## Pantothenol

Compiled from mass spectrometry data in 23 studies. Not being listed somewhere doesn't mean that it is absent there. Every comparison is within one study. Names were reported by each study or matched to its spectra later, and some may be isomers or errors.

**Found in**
  feces (Homo sapiens)	4 studies
  blood plasma (Homo sapiens)	2 studies
  blood serum (Homo sapiens)	2 studies
  feces (Mus musculus)	2 studies
  head (Drosophila melanogaster)	1 study
  fruit (Eriobotrya japonica)	1 study
  MCF7 cells (Homo sapiens)	1 study
  NCI/ADR-RES cells (Homo sapiens)	1 study
  thyroid (Homo sapiens)	1 study
  vitreous humor (Homo sapiens)	1 study
  urine (Homo sapiens)	1 study
  liver (Macaca fascicularis)	1 study
  hepatic portal vein serum (Macaca fascicularis)	1 study
  macrophages (Mus musculus)	1 study
  macrophages (Mus musculus with Homo sapiens)	1 study
  peritoneal macrophages (Mus musculus)	1 study
  red blood cells (Mus musculus)	1 study
  blood plasma (Mus musculus)	1 study
  spleen (Mus musculus)	1 study
  CAR-T cells (Mus musculus)	1 study
  CD4+ T cells (Mus musculus)	1 study
  liver (Rattus norvegicus)	1 study
  hypothalamus (Rattus norvegicus)	1 study
  skeletal muscle (vastus lateralis) (Rattus norvegicus)	1 study
  heart (Rattus norvegicus)	1 study
  kidney (Rattus norvegicus)	1 study
  adrenal gland (Rattus norvegicus)	1 study
  colon (Rattus norvegicus)	1 study
  spleen (Rattus norvegicus)	1 study
  ovary (Rattus norvegicus)	1 study
  lung (Rattus norvegicus)	1 study
  small intestine (Rattus norvegicus)	1 study
  white adipose tissue (Rattus norvegicus)	1 study
  vena cava (Rattus norvegicus)	1 study
  feces (microbial community with Mus musculus)	1 study

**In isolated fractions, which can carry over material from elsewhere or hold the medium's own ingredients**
  culture medium (Homo sapiens)	1 study